# Drosophila melanogaster unc-13 – Unc-13, isoform E

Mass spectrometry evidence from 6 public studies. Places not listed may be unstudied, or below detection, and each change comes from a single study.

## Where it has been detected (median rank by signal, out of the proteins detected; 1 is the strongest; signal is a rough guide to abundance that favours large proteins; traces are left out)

• head | #2100 of 5300 (3 studies, 1200 to 2200)

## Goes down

• indirect flight muscles of adult Drosophila melanogaster; salm knockdown vs wild type: 3.4-fold (n=2)

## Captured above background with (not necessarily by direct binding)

• immunoprecipitates from synaptosome preparations of adult Drosophila melanogaster heads; anti-BRP immunoprecipitation vs IgG control: 22-fold (n=4)
• streptavidin pull-downs from testes lysates of Drosophila expressing GFP nanobody-TurboID; Cmb:GFP with GFP nanobody-TurboID vs flies without Cmb:GFP: quantified only in Cmb:GFP (n=3)

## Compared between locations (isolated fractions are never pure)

• Drosophila melanogaster; jump muscle vs flight muscle: 7.5-fold lower (n=2)